Title: XP_023491582.1, 6-phosphogluconate dehydrogenase, decarboxylating, Equus caballus

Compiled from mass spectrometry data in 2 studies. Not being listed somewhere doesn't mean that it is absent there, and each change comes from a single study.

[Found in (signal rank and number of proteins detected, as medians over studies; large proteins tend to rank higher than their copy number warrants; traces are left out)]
conceptus; no. 110 of 730 (1 study)

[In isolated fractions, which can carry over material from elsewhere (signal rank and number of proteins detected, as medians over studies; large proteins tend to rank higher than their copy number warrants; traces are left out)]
uterine fluid, extracellular vesicles; no. 240 of 950 (1 study)

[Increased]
day 12 vs day 10 of gestation — embryos of light-breed mares — 2-fold (n=5)